**METAP1D – methionyl aminopeptidase type 1D (mitochondrial) in Equus caballus**

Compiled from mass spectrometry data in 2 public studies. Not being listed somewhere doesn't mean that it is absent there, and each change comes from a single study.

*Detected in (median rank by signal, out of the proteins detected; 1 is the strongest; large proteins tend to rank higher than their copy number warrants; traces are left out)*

- left ventricle  no. 1800 of 4500 (1 study)
- right ventricle  no. 2100 of 4600 (1 study)
- left atrium  no. 1900 of 3500 (2 studies, 1500 to 2300)
- right atrium  no. 2500 of 4800 (1 study)